## Arabidopsis thaliana At3g04650 AT3g04650/F7O18_13

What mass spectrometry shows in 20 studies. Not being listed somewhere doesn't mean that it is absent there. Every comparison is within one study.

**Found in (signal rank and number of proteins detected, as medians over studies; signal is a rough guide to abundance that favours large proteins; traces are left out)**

rosette; rank 1800 of 3800 (3 studies, 1500 to 2200)
whole plant; rank 2600 of 6500 (3 studies, 2400 to 3600)
seedling; rank 2500 of 5400 (7 studies, 2200 to 3700)
shoot; rank 2600 of 4800 (4 studies, 1900 to 4200)

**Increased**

gun1-101 clpc1 double mutant (20 days) vs wild type (11 days) [seedlings of Arabidopsis thaliana Col-0]: 1.9x (n=3)
24 h white light vs 0 h (etiolated) [whole seedlings of Arabidopsis thaliana Col-0 grown 3 days in the dark]: 8.4x (n=3)
48 h white light vs 0 h (etiolated) [whole seedlings of Arabidopsis thaliana Col-0 grown 3 days in the dark]: 9.5x (n=3)
72 h white light vs 0 h (etiolated) [whole seedlings of Arabidopsis thaliana Col-0 grown 3 days in the dark]: 12x (n=3)
96 h white light vs 0 h (etiolated) [whole seedlings of Arabidopsis thaliana Col-0 grown 3 days in the dark]: 9.2x (n=3)
48 h phosphate resupply vs continued phosphate starvation [shoots of Arabidopsis thaliana seedlings]: 4.1x (n=4)

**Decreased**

150 mM NaCl for 2 days vs untreated, in Col-0 [seedlings of Arabidopsis thaliana Col-0]: 1.9x (n=3)
snap33-1 mutant vs wild type [12-day-old Arabidopsis thaliana seedlings]: 1.6x (n=3)
nitrogen starvation vs control with nitrogen [Arabidopsis thaliana Col-0 plants]: 1.6x (n=4)
nitrogen starvation vs control with nitrogen, in atg5 knockout [Arabidopsis thaliana plants]: quantified only in atg5 control (n=4)
nitrogen starvation vs control with nitrogen, in atg7 knockout [Arabidopsis thaliana plants]: quantified only in atg7 control (n=4)

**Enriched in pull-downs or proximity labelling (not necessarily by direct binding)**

AtGRP7 RNA bait pull-down vs empty beads [AtGRP7 RNA-bait pull-downs from nuclear protein extract of Arabidopsis thaliana seedlings vs empty-bead pull-downs from nuclear protein extract of Arabidopsis thaliana seedlings]: 2.4x (n=4)